# COMTD1 Catechol O-methyltransferase domain-containing protein 1, Sus scrofa

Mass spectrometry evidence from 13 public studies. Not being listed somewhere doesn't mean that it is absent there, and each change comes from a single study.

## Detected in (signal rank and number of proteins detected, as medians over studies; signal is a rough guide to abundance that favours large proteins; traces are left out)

  cecum | no. 820 of 3500 (1 study)
  vocal fold | no. 590 of 1600 (1 study)
  heart left ventricle | no. 1100 of 3500 (1 study)
  heart | no. 880 of 1400 (1 study)
  ileum | no. 1400 of 3300 (1 study)
  liver | no. 2200 of 5600 (1 study)
  heart | no. 1500 of 2400 (1 study)
  pancreas | no. 2500 of 6500 (2 studies, 2000 to 3000)
  lung | no. 3100 of 6100 (1 study)
  granulosa cells | no. 2700 of 4300 (1 study)
  longissimus dorsi muscle | no. 3100 of 5100 (1 study)
  pancreatic ductal organoids | no. 4200 of 8300 (1 study)

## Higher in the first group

  backfat of Ningxiang barrow pigs; 240 days vs 60 days of age: 1.5× (n=3)